**Dme_CG7627 (FI20146p1), Drosophila melanogaster**

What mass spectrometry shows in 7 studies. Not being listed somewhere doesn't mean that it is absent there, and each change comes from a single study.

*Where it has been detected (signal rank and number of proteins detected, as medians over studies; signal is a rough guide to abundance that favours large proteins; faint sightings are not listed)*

  prepupa	no. 990 of 6900 (1 study)
  flight muscle	no. 1300 of 2200 (1 study)
  larva	no. 2500 of 5100 (2 studies, 1400 to 3600)
  testis	no. 3800 of 5700 (1 study)

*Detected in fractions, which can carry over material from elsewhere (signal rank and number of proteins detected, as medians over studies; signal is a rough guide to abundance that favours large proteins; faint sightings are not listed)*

  Kc167 cells, nucleus	no. 900 of 3600 (1 study)

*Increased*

  RpS3 heterozygous mutant vs wild type [wing imaginal discs of third-instar larvae of Drosophila melanogaster]: 1.8× (n=3)

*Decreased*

  salm knockdown vs wild type [indirect flight muscles of adult Drosophila melanogaster]: 2.3× (n=2)
  heterozygous atg2 mutation vs mtDNA mutator alone [whole third instar Drosophila melanogaster larvae]: 1.7× (n=4)
  heterozygous dilp1 mutation vs mtDNA mutator alone [whole third instar Drosophila melanogaster larvae]: 1.7× (n=4)
  additional heterozygous Xrp1 M2-73 mutation vs RpS3 heterozygous mutant alone [wing imaginal discs of third-instar larvae of Drosophila melanogaster]: 1.8× (n=3)